Proteins captured from live human Jurkat cells by sulfur(VI) fluoride kinase probe 5e

Probe 5e is an XO44 analogue in which the original sulfonyl fluoride is replaced by another sulfur(VI) fluoride electrophile of lower intrinsic reactivity. Jurkat T cells were treated with the probe or DMSO. Probe-labelled proteins were then joined to biotin-azide by click chemistry and enriched on NeutrAvidin beads.

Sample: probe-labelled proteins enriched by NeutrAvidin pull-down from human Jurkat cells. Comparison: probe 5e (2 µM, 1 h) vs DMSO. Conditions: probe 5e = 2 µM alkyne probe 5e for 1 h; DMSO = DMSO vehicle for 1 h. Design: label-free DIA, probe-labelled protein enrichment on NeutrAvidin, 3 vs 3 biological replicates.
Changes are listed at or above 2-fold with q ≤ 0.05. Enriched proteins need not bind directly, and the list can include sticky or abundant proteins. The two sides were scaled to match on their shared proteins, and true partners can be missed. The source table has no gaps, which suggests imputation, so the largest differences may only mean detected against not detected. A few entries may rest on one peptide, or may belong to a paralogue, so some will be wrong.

Of 4737 proteins compared, 20 were enriched.

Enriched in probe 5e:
gene	description	factor	consistent_replicates
FNTB	Protein farnesyltransferase subunit beta	19×	3/3
STK11	Serine/threonine-protein kinase STK11	12×	3/3
CDK4	Cyclin-dependent kinase 4	10×	3/3
THTPA	Thiamine-triphosphatase	8.7×	3/3
MRPL46	Large ribosomal subunit protein mL46	7.5×	3/3
ABCC1	Multidrug resistance-associated protein 1	6.3×	3/3
FABP5	Fatty acid-binding protein 5	6.2×	3/3
CDK2	Cyclin-dependent kinase 2	5.5×	3/3
PANK4	4'-phosphopantetheine phosphatase	4.8×	3/3
AURKB	Aurora kinase B	4.2×	3/3
CDK5	Cyclin-dependent kinase 5	4.1×	3/3
CDK1	Cyclin-dependent kinase 1	3.9×	3/3
ME2	NAD-dependent malic enzyme, mitochondrial	3.7×	3/3
PTGR2	Prostaglandin reductase 2	3.4×	3/3
CLUH	Clustered mitochondria protein homolog	3.1×	3/3
RIPK1	Receptor-interacting serine/threonine-protein kinase 1	3×	3/3
PRKAA1	5'-AMP-activated protein kinase catalytic subunit alpha-1	2.6×	3/3
PDE12	2',5'-phosphodiesterase 12	2.4×	3/3
LCK	Tyrosine-protein kinase Lck	2.3×	3/3
SRC	Proto-oncogene tyrosine-protein kinase Src	2.2×	3/3

Farnesyltransferase beta (FNTB) is the top hit. Next come the kinases STK11 and CDK4, with further CDKs, AURKB, RIPK1, PRKAA1, LCK and SRC lower down. Non-kinase captures include THTPA, MRPL46, ABCC1 and FABP5.